CHLRE_02g142351v5 (Thioredoxin domain-containing protein) in Chlamydomonas reinhardtii

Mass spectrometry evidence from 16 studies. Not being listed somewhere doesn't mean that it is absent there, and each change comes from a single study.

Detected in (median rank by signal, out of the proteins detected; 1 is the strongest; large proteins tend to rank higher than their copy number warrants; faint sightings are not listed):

cultured cells  rank 1100 of 2700 (14 studies, middle half 840 to 1400)

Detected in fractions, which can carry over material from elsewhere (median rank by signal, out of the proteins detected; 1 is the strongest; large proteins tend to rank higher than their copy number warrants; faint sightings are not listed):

cultured cells, thylakoids  rank 650 of 2200 (1 study)

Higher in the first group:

high light for 24 h vs normal light, in Chlamydomonas reinhardtii cells grown photoautotrophically in TP medium (strains CC-124, CC-125 and CC-4375 IFT46::YFP): 1.5× (n=12)
very low CO2 (24 h) vs high CO2, in wild type, in Chlamydomonas reinhardtii CC-4349 cells grown photoautotrophically: 1.7× (n=6)